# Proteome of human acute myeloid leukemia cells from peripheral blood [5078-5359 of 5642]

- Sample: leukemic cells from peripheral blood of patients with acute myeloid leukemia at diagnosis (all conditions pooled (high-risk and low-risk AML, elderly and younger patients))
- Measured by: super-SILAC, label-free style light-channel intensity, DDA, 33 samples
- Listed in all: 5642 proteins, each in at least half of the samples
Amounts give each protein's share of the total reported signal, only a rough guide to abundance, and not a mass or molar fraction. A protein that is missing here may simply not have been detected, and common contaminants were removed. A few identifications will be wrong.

| gene | protein name | abundance (ppm) | seen in |
| --- | --- | --- | --- |
| ARRDC1 | Arrestin domain-containing protein 1 | 1.6 | 28/33 |
| CDC42SE2 | CDC42 small effector protein 2 | 1.6 | 22/33 |
| ERAL1 | GTPase Era, mitochondrial | 1.6 | 25/33 |
| AAMDC | Mth938 domain-containing protein | 1.6 | 26/33 |
| PCTP | Phosphatidylcholine transfer protein | 1.6 | 25/33 |
| NMNAT3 | Nicotinamide/nicotinic acid mononucleotide adenylyltransferase 3 | 1.6 | 21/33 |
| ATP2B1 | Plasma membrane calcium-transporting ATPase 1 | 1.6 | 22/33 |
| HECTD4 | Probable E3 ubiquitin-protein ligase HECTD4 | 1.6 | 30/33 |
| ATP6V0D2 | V-type proton ATPase subunit d 2 | 1.6 | 25/33 |
| CD300LF | CMRF35-like molecule 1 | 1.6 | 20/33 |
| PACC1 | Proton-activated chloride channel | 1.6 | 29/33 |
| GATC | Glutamyl-tRNA(Gln) amidotransferase subunit C, mitochondrial | 1.6 | 29/33 |
| FAM120B | Constitutive coactivator of peroxisome proliferator-activated receptor gamma | 1.6 | 28/33 |
| DAB2 | Disabled homolog 2 | 1.6 | 19/33 |
| KTI12 | Protein KTI12 homolog | 1.6 | 23/33 |
| NOL12 | Nucleolar protein 12 | 1.6 | 22/33 |
| CCNY | Cyclin-Y | 1.6 | 26/33 |
| KIF11 | Kinesin-like protein KIF11 | 1.6 | 27/33 |
| SEPTIN8 | Septin-8 | 1.6 | 26/33 |
| CSNK1G2/CSNK1G3 | Casein kinase I isoform gamma-2 | 1.6 | 30/33 |
| GTSF1 | Gametocyte-specific factor 1 | 1.6 | 30/33 |
| PARG | Poly(ADP-ribose) glycohydrolase | 1.6 | 27/33 |
| NT5DC2 | 5'-nucleotidase domain-containing protein 2 | 1.6 | 32/33 |
| TCF20 | Transcription factor 20 | 1.6 | 27/33 |
| COG4 | Conserved oligomeric Golgi complex subunit 4 | 1.6 | 29/33 |
| MORF4L2 | Mortality factor 4-like protein 2 | 1.6 | 30/33 |
| ACTR8 | Actin-related protein 8 | 1.6 | 21/33 |
| SLC30A9 | Proton-coupled zinc antiporter SLC30A9, mitochondrial | 1.6 | 28/33 |
| POT1 | Protection of telomeres protein 1 | 1.6 | 29/33 |
| FCHSD2 | F-BAR and double SH3 domains protein 2 | 1.6 | 25/33 |
| ABT1 | Activator of basal transcription 1 | 1.6 | 29/33 |
| ZNF451 | E3 SUMO-protein ligase ZNF451 | 1.6 | 26/33 |
| NSMCE1 | Non-structural maintenance of chromosomes element 1 homolog | 1.6 | 22/33 |
| TRAFD1 | TRAF-type zinc finger domain-containing protein 1 | 1.6 | 28/33 |
| ISG20L2 | Interferon-stimulated 20 kDa exonuclease-like 2 | 1.6 | 31/33 |
| SIRT6 | NAD-dependent protein deacylase sirtuin-6 | 1.6 | 27/33 |
| USP16 | Ubiquitin carboxyl-terminal hydrolase 16 | 1.6 | 28/33 |
| EXD2 | Exonuclease 3'-5' domain-containing protein 2 | 1.6 | 31/33 |
| MCRIP1 | Mapk-regulated corepressor-interacting protein 1 | 1.5 | 23/33 |
| FOXJ3 | Forkhead box protein J3 | 1.5 | 25/33 |
| USP34 | Ubiquitin carboxyl-terminal hydrolase 34 | 1.5 | 30/33 |
| DFFB | DNA fragmentation factor subunit beta | 1.5 | 19/33 |
| IREB2 | Iron-responsive element-binding protein 2 | 1.5 | 24/33 |
| LILRB4 | Leukocyte immunoglobulin-like receptor subfamily B member 4 | 1.5 | 26/33 |
| PALS2 | Protein PALS2 | 1.5 | 27/33 |
| RRM2 | Ribonucleoside-diphosphate reductase subunit M2 | 1.5 | 29/33 |
| ZMYND11 | Zinc finger MYND domain-containing protein 11 | 1.5 | 26/33 |
| ARHGEF11 | Rho guanine nucleotide exchange factor 11 | 1.5 | 21/33 |
| POLE | DNA polymerase epsilon catalytic subunit A | 1.5 | 24/33 |
| CEBPD | CCAAT/enhancer-binding protein delta | 1.5 | 18/33 |
| NRBF2 | Nuclear receptor-binding factor 2 | 1.5 | 26/33 |
| HIVEP3 | Transcription factor HIVEP3 | 1.5 | 25/33 |
| SLC17A5 | Sialin | 1.5 | 23/33 |
| TMEM68 | DGAT1/2-independent enzyme synthesizing storage lipids | 1.5 | 25/33 |
| PRUNE1 | Exopolyphosphatase PRUNE1 | 1.5 | 25/33 |
| FBXL12 | F-box/LRR-repeat protein 12 | 1.5 | 29/33 |
| ARFRP1 | ADP-ribosylation factor-related protein 1 | 1.5 | 32/33 |
| METTL9 | Protein-L-histidine N-pros-methyltransferase | 1.5 | 17/33 |
| RASA2 | Ras GTPase-activating protein 2 | 1.5 | 22/33 |
| NUDT18 | 8-oxo-dGDP phosphatase NUDT18 | 1.5 | 28/33 |
| IFIT1 | Antiviral innate immune response effector IFIT1 | 1.5 | 24/33 |
| FCGR2A | Low affinity immunoglobulin gamma Fc region receptor II-a | 1.5 | 18/33 |
| CLN5 | Bis(monoacylglycero)phosphate synthase CLN5 | 1.5 | 24/33 |
| WASHC2C | WASH complex subunit 2C | 1.5 | 23/33 |
| TMEM120A | Transmembrane protein 120A | 1.5 | 25/33 |
| GMEB2 | Glucocorticoid modulatory element-binding protein 2 | 1.5 | 21/33 |
| BET1L | BET1-like protein | 1.5 | 18/33 |
| DSN1 | Kinetochore-associated protein DSN1 homolog | 1.5 | 21/33 |
| PARL | Presenilin-associated rhomboid-like protein, mitochondrial | 1.5 | 24/33 |
| BDH2 | Dehydrogenase/reductase SDR family member 6 | 1.5 | 20/33 |
| UNG | Uracil-DNA glycosylase | 1.5 | 24/33 |
| CRACR2A | EF-hand calcium-binding domain-containing protein 4B | 1.5 | 20/33 |
| CAPN7 | Calpain-7 | 1.5 | 22/33 |
| TRADD | Tumor necrosis factor receptor type 1-associated DEATH domain protein | 1.5 | 21/33 |
| GCC2 | GRIP and coiled-coil domain-containing protein 2 | 1.5 | 28/33 |
| TMEM106B | Transmembrane protein 106B | 1.5 | 24/33 |
| AIG1 | Androgen-induced gene 1 protein | 1.5 | 29/33 |
| KCTD18 | BTB/POZ domain-containing protein KCTD18 | 1.5 | 20/33 |
| GINS3 | DNA replication complex GINS protein PSF3 | 1.5 | 30/33 |
| IFRD2 | Interferon-related developmental regulator 2 | 1.5 | 33/33 |
| SENP1 | Sentrin-specific protease 1 | 1.4 | 28/33 |
| NDUFAF1 | Complex I intermediate-associated protein 30, mitochondrial | 1.4 | 28/33 |
| MGA | MAX gene-associated protein | 1.4 | 30/33 |
| ARID4A | AT-rich interactive domain-containing protein 4A | 1.4 | 18/33 |
| CHMP7 | Charged multivesicular body protein 7 | 1.4 | 32/33 |
| FYN | Tyrosine-protein kinase Fyn | 1.4 | 19/33 |
| TDRKH | Tudor and KH domain-containing protein | 1.4 | 21/33 |
| PIGN | GPI ethanolamine phosphate transferase 1 | 1.4 | 30/33 |
| DYM | Dymeclin | 1.4 | 26/33 |
| MRPL42 | Large ribosomal subunit protein mL42 | 1.4 | 24/33 |
| GPR107 | Protein GPR107 | 1.4 | 29/33 |
| PTPRA | Receptor-type tyrosine-protein phosphatase alpha | 1.4 | 23/33 |
| LMBRD1 | Lysosomal cobalamin transport escort protein LMBD1 | 1.4 | 18/33 |
| RTN2 | Reticulon-2 | 1.4 | 21/33 |
| COG6 | Conserved oligomeric Golgi complex subunit 6 | 1.4 | 28/33 |
| AKAP12 | A-kinase anchor protein 12 | 1.4 | 19/33 |
| PAN3 | PAN2-PAN3 deadenylation complex subunit PAN3 | 1.4 | 27/33 |
| MSRB2 | Methionine-R-sulfoxide reductase B2, mitochondrial | 1.4 | 22/33 |
| INTS12 | Integrator complex subunit 12 | 1.4 | 29/33 |
| PPP1R3D | Protein phosphatase 1 regulatory subunit 3D | 1.4 | 18/33 |
| PEX5 | Peroxisomal targeting signal 1 receptor | 1.4 | 18/33 |
| HLTF | Helicase-like transcription factor | 1.4 | 26/33 |
| APOL2 | Apolipoprotein L2 | 1.4 | 18/33 |
| MRPS33 | Small ribosomal subunit protein mS33 | 1.4 | 30/33 |
| GINS4 | DNA replication complex GINS protein SLD5 | 1.4 | 26/33 |
| EPS8 | Epidermal growth factor receptor kinase substrate 8 | 1.4 | 26/33 |
| GLE1 | mRNA export factor GLE1 | 1.4 | 22/33 |
| GPAT4 | Glycerol-3-phosphate acyltransferase 4 | 1.4 | 27/33 |
| PDCL | Phosducin-like protein | 1.4 | 26/33 |
| IRF2 | Interferon regulatory factor 2 | 1.4 | 19/33 |
| FBXL18 | F-box/LRR-repeat protein 18 | 1.4 | 27/33 |
| DEPTOR | DEP domain-containing mTOR-interacting protein | 1.4 | 31/33 |
| LRRC8A | Volume-regulated anion channel subunit LRRC8A | 1.4 | 25/33 |
| SELENOI | Ethanolaminephosphotransferase 1 | 1.4 | 20/33 |
| THAP12 | 52 kDa repressor of the inhibitor of the protein kinase | 1.4 | 31/33 |
| JMJD1C | Probable JmjC domain-containing histone demethylation protein 2C | 1.4 | 27/33 |
| XXYLT1 | Xyloside xylosyltransferase 1 | 1.4 | 28/33 |
| TUBA8 | Tubulin alpha-8 chain | 1.3 | 18/33 |
| MIB1 | E3 ubiquitin-protein ligase MIB1 | 1.3 | 17/33 |
| ERC1 | ELKS/Rab6-interacting/CAST family member 1 | 1.3 | 24/33 |
| CSGALNACT2 | Chondroitin sulfate N-acetylgalactosaminyltransferase 2 | 1.3 | 19/33 |
| FAM177A1 | Protein FAM177A1 | 1.3 | 24/33 |
| CHAF1B | Chromatin assembly factor 1 subunit B | 1.3 | 28/33 |
| GTPBP3 | 5-taurinomethyluridine-[tRNA] synthase subunit GTPB3, mitochondrial | 1.3 | 30/33 |
| HECTD1 | E3 ubiquitin-protein ligase HECTD1 | 1.3 | 24/33 |
| C8orf33 | UPF0488 protein C8orf33 | 1.3 | 31/33 |
| PACSIN1 | Protein kinase C and casein kinase substrate in neurons protein 1 | 1.3 | 18/33 |
| SERINC3 | Serine incorporator 3 | 1.3 | 21/33 |
| GCHFR | GTP cyclohydrolase 1 feedback regulatory protein | 1.3 | 19/33 |
| PWWP2A | PWWP domain-containing protein 2A | 1.3 | 29/33 |
| AACS | Acetoacetyl-CoA synthetase | 1.3 | 27/33 |
| DNLZ | DNL-type zinc finger protein | 1.3 | 18/33 |
| TOPBP1 | DNA topoisomerase 2-binding protein 1 | 1.3 | 28/33 |
| TUT4 | Terminal uridylyltransferase 4 | 1.3 | 25/33 |
| KDM3A | Lysine-specific demethylase 3A | 1.3 | 29/33 |
| SIMC1 | SUMO-interacting motif-containing protein 1 | 1.3 | 27/33 |
| SNUPN | Snurportin-1 | 1.3 | 24/33 |
| SPN | Leukosialin | 1.3 | 23/33 |
| NMRAL1 | NmrA-like family domain-containing protein 1 | 1.3 | 24/33 |
| MAN2A2 | Alpha-mannosidase 2x | 1.3 | 28/33 |
| CIZ1 | Cip1-interacting zinc finger protein | 1.3 | 21/33 |
| ORMDL2 | ORM1-like protein 2 | 1.3 | 24/33 |
| TLE5 | TLE family member 5 | 1.3 | 20/33 |
| YTHDF1 | YTH domain-containing family protein 1 | 1.3 | 26/33 |
| SAP30L | Histone deacetylase complex subunit SAP30L | 1.3 | 21/33 |
| BCL2L1 | Bcl-2-like protein 1 | 1.3 | 23/33 |
| RFXANK | DNA-binding protein RFXANK | 1.3 | 23/33 |
| LIN9 | Protein lin-9 homolog | 1.3 | 28/33 |
| JUNB | Transcription factor JunB | 1.3 | 23/33 |
| PCGF6 | Polycomb group RING finger protein 6 | 1.3 | 24/33 |
| TAOK1 | Serine/threonine-protein kinase TAO1 | 1.3 | 26/33 |
| OGFRL1 | Opioid growth factor receptor-like protein 1 | 1.3 | 25/33 |
| SNX20 | Sorting nexin-20 | 1.3 | 25/33 |
| MYO1D | Unconventional myosin-Id | 1.2 | 24/33 |
| BACH1 | Transcription regulator protein BACH1 | 1.2 | 19/33 |
| PIK3R2 | Phosphatidylinositol 3-kinase regulatory subunit beta | 1.2 | 23/33 |
| TSEN34 | tRNA-splicing endonuclease subunit Sen34 | 1.2 | 21/33 |
| TTYH3 | Protein tweety homolog 3 | 1.2 | 24/33 |
| PPTC7 | Protein phosphatase PTC7 homolog | 1.2 | 20/33 |
| FAR2 | Fatty acyl-CoA reductase 2 | 1.2 | 25/33 |
| AKAP1 | A-kinase anchor protein 1, mitochondrial | 1.2 | 30/33 |
| SCD | Stearoyl-CoA desaturase | 1.2 | 32/33 |
| CHTF18 | Chromosome transmission fidelity protein 18 homolog | 1.2 | 26/33 |
| TEX30 | Testis-expressed protein 30 | 1.2 | 26/33 |
| NAT1 | Arylamine N-acetyltransferase 1 | 1.2 | 25/33 |
| KIF22 | Kinesin-like protein KIF22 | 1.2 | 29/33 |
| SUPT7L | STAGA complex 65 subunit gamma | 1.2 | 27/33 |
| TOMM40L | Mitochondrial import receptor subunit TOM40B | 1.2 | 23/33 |
| RBM47 | RNA-binding protein 47 | 1.2 | 20/33 |
| CRBN | Protein cereblon | 1.2 | 23/33 |
| TYMS | Thymidylate synthase | 1.2 | 32/33 |
| PRKCQ | Protein kinase C theta type | 1.2 | 24/33 |
| OPA3 | Optic atrophy 3 protein | 1.2 | 21/33 |
| CARMIL1 | F-actin-uncapping protein LRRC16A | 1.2 | 18/33 |
| KLF13 | Krueppel-like factor 13 | 1.2 | 22/33 |
| RANBP6 | Ran-binding protein 6 | 1.2 | 33/33 |
| FAS | Tumor necrosis factor receptor superfamily member 6 | 1.2 | 20/33 |
| RNF5 | E3 ubiquitin-protein ligase RNF5 | 1.2 | 26/33 |
| NAA16 | N-alpha-acetyltransferase 16, NatA auxiliary subunit | 1.2 | 30/33 |
| PARS2 | Probable proline--tRNA ligase, mitochondrial | 1.2 | 17/33 |
| ZBED1 | E3 SUMO-protein ligase ZBED1 | 1.2 | 23/33 |
| PRKAB2 | 5'-AMP-activated protein kinase subunit beta-2 | 1.2 | 24/33 |
| SGSH | N-sulphoglucosamine sulphohydrolase | 1.2 | 19/33 |
| STBD1 | Starch-binding domain-containing protein 1 | 1.2 | 22/33 |
| DHX35 | Probable ATP-dependent RNA helicase DHX35 | 1.2 | 22/33 |
| ELP4 | Elongator complex protein 4 | 1.2 | 27/33 |
| TENT4B | Terminal nucleotidyltransferase 4B | 1.2 | 26/33 |
| TAF2 | Transcription initiation factor TFIID subunit 2 | 1.2 | 30/33 |
| TYK2 | Non-receptor tyrosine-protein kinase TYK2 | 1.2 | 27/33 |
| C2CD2L | Phospholipid transfer protein C2CD2L | 1.2 | 26/33 |
| CCDC91 | Coiled-coil domain-containing protein 91 | 1.2 | 24/33 |
| TTI2 | TELO2-interacting protein 2 | 1.2 | 25/33 |
| ATG5 | Autophagy protein 5 | 1.2 | 28/33 |
| MTG1 | Mitochondrial ribosome-associated GTPase 1 | 1.2 | 21/33 |
| TWF1 | Twinfilin-1 | 1.2 | 25/33 |
| KCNN4 | Intermediate conductance calcium-activated potassium channel protein 4 | 1.2 | 33/33 |
| CLN3 | Battenin | 1.2 | 32/33 |
| ENOSF1 | Mitochondrial enolase superfamily member 1 | 1.2 | 19/33 |
| AP5Z1 | AP-5 complex subunit zeta-1 | 1.2 | 24/33 |
| HACL1 | 2-hydroxyacyl-CoA lyase 1 | 1.1 | 26/33 |
| LRRC14 | Leucine-rich repeat-containing protein 14 | 1.1 | 27/33 |
| DNAJC21 | DnaJ homolog subfamily C member 21 | 1.1 | 27/33 |
| CINP | Cyclin-dependent kinase 2-interacting protein | 1.1 | 19/33 |
| EXTL2 | Exostosin-like 2 | 1.1 | 23/33 |
| PINX1 | PIN2/TERF1-interacting telomerase inhibitor 1 | 1.1 | 24/33 |
| CEP43 | Centrosomal protein 43 | 1.1 | 29/33 |
| ARHGAP35 | Rho GTPase-activating protein 35 | 1.1 | 30/33 |
| RPAP1 | RNA polymerase II-associated protein 1 | 1.1 | 29/33 |
| LIMA1 | LIM domain and actin-binding protein 1 | 1.1 | 27/33 |
| RIOK2 | Serine/threonine-protein kinase RIO2 | 1.1 | 25/33 |
| MICALL1 | MICAL-like protein 1 | 1.1 | 25/33 |
| MAP3K4 | Mitogen-activated protein kinase kinase kinase 4 | 1.1 | 31/33 |
| YTHDC2 | 3'-5' RNA helicase YTHDC2 | 1.1 | 25/33 |
| TRIM27 | Zinc finger protein RFP | 1.1 | 30/33 |
| N4BP1 | NEDD4-binding protein 1 | 1.1 | 22/33 |
| CCDC127 | Coiled-coil domain-containing protein 127 | 1.1 | 21/33 |
| TP53 | Cellular tumor antigen p53 | 1.1 | 31/33 |
| MED30 | Mediator of RNA polymerase II transcription subunit 30 | 1.1 | 21/33 |
| OSGEPL1 | tRNA N6-adenosine threonylcarbamoyltransferase, mitochondrial | 1.1 | 24/33 |
| RBMX2 | RNA-binding motif protein, X-linked 2 | 1.1 | 20/33 |
| REEP6 | Receptor expression-enhancing protein 6 | 1.1 | 31/33 |
| S1PR4 | Sphingosine 1-phosphate receptor 4 | 1.1 | 17/33 |
| HDAC4 | Histone deacetylase 4 | 1.1 | 23/33 |
| SUPT3H | Transcription initiation protein SPT3 homolog | 1.1 | 22/33 |
| TNIP2 | TNFAIP3-interacting protein 2 | 1.1 | 21/33 |
| TMEM223 | Transmembrane protein 223 | 1.1 | 23/33 |
| NCKIPSD | NCK-interacting protein with SH3 domain | 1.1 | 26/33 |
| TUT1 | Speckle targeted PIP5K1A-regulated poly(A) polymerase | 1.1 | 32/33 |
| CHEK2 | Serine/threonine-protein kinase Chk2 | 1.1 | 18/33 |
| IRF2BPL | Probable E3 ubiquitin-protein ligase IRF2BPL | 1.1 | 24/33 |
| AGAP2 | Arf-GAP with GTPase, ANK repeat and PH domain-containing protein 2 | 1.1 | 20/33 |
| KIN | DNA/RNA-binding protein KIN17 | 1.1 | 25/33 |
| ZNF143/ZNF76 | Zinc finger protein 143 | 1.1 | 19/33 |
| YY2 | Transcription factor YY2 | 1.1 | 21/33 |
| GPATCH4 | G patch domain-containing protein 4 | 1.1 | 20/33 |
| MPC1 | Mitochondrial pyruvate carrier 1 | 1.1 | 19/33 |
| SZRD1 | SUZ RNA-binding domain-containing | 1.1 | 17/33 |
| PUDP | Pseudouridine-5'-phosphatase | 1.1 | 19/33 |
| MAPK8 | Mitogen-activated protein kinase 8 | 1.1 | 25/33 |
| KLHL36 | Kelch-like protein 36 | 1.1 | 21/33 |
| CYP4F3/CYP4F2 | Cytochrome P450 4F3 | 1.1 | 24/33 |
| MON1B | Vacuolar fusion protein MON1 homolog B | 1.1 | 20/33 |
| ZNFX1 | NFX1-type zinc finger-containing protein 1 | 1.1 | 28/33 |
| LETMD1 | LETM1 domain-containing protein 1 | 1.1 | 23/33 |
| TYW1 | S-adenosyl-L-methionine-dependent tRNA 4-demethylwyosine synthase TYW1 | 1.1 | 21/33 |
| GEMIN6 | Gem-associated protein 6 | 1.1 | 26/33 |
| CENPH | Centromere protein H | 1.1 | 24/33 |
| BORCS8 | BLOC-1-related complex subunit 8 | 1.1 | 19/33 |
| POMP | Proteasome maturation protein | 1 | 20/33 |
| KDM2B | Lysine-specific demethylase 2B | 1 | 21/33 |
| FBXO4 | F-box only protein 4 | 1 | 19/33 |
| CEP41 | Centrosomal protein of 41 kDa | 1 | 21/33 |
| DDX59 | Probable ATP-dependent RNA helicase DDX59 | 1 | 17/33 |
| RIT1 | GTP-binding protein Rit1 | 1 | 27/33 |
| SYNRG | Synergin gamma | 1 | 17/33 |
| CCPG1 | Cell cycle progression protein 1 | 1 | 25/33 |
| MZT1 | Mitotic-spindle organizing protein 1 | 1 | 18/33 |
| CHST11 | Carbohydrate sulfotransferase 11 | 1 | 23/33 |
| GPHN | Gephyrin | 1 | 31/33 |
| SPPL2B | Signal peptide peptidase-like 2B | 1 | 20/33 |
| TBCC | Tubulin-specific chaperone C | 1 | 19/33 |
| NSMCE2 | E3 SUMO-protein ligase NSE2 | 1 | 22/33 |
| TOP3A | DNA topoisomerase 3-alpha | 1 | 23/33 |
| PLXNC1 | Plexin-C1 | 1 | 19/33 |
| ATR | Serine/threonine-protein kinase ATR | 1 | 28/33 |
| LGALS12 | Galectin-12 | 1 | 20/33 |
| DHX57 | Putative ATP-dependent RNA helicase DHX57 | 1 | 20/33 |
| CHST12 | Carbohydrate sulfotransferase 12 | 1 | 25/33 |
| FAM234A | Protein FAM234A | 1 | 24/33 |
| UBE2T | Ubiquitin-conjugating enzyme E2 T | 1 | 26/33 |
| LAPTM5 | Lysosomal-associated transmembrane protein 5 | 1 | 20/33 |
| PNPLA2 | Patatin-like phospholipase domain-containing protein 2 | 1 | 18/33 |
| COX17 | Cytochrome c oxidase copper chaperone | 1 | 23/33 |
| C1QTNF3 | Complement C1q tumor necrosis factor-related protein 3 | 1 | 18/33 |
| PDCD7 | Programmed cell death protein 7 | 1 | 27/33 |
| SCRN3 | Secernin-3 | 0.99 | 24/33 |
| TENT2 | Poly(A) RNA polymerase GLD2 | 0.99 | 31/33 |
| CHST14 | Carbohydrate sulfotransferase 14 | 0.99 | 26/33 |
| DHFR | Dihydrofolate reductase | 0.99 | 19/33 |
| GPCPD1 | Glycerophosphocholine phosphodiesterase GPCPD1 | 0.99 | 20/33 |
| ZNF217 | Zinc finger protein 217 | 0.99 | 33/33 |
| STARD7 | StAR-related lipid transfer protein 7, mitochondrial | 0.99 | 18/33 |